Candida albicans ARC18 (Actin-related protein 2/3 complex subunit 3)

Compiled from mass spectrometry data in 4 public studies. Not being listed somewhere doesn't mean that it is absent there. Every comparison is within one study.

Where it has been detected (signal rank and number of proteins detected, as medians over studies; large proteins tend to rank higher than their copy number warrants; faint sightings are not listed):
cultured cells | rank 1700 of 3600 (3 studies, 1200 to 1900)
bone marrow-derived macrophages (Mus musculus with Candida albicans) | rank 4400 of 9300 (1 study)

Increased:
60 min copper stress vs before copper, wild type, in Candida albicans cells: 1.7× (n=2)